**Mus musculus Tsbp1 – BC051142 protein**

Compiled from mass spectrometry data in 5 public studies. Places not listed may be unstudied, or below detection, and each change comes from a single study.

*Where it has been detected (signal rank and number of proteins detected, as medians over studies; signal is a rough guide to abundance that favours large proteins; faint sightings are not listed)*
sperm; no. 2200 of 4600 (2 studies, 2200 to 2300)
testis; no. 2600 of 4700 (2 studies, 1600 to 3500)

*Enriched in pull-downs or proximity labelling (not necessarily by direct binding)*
Flag-EZH1 pull-down vs untagged control — anti-FLAG pull-downs from testis nuclear extracts of adult mice — quantified only in EZH1-Flag (n=3)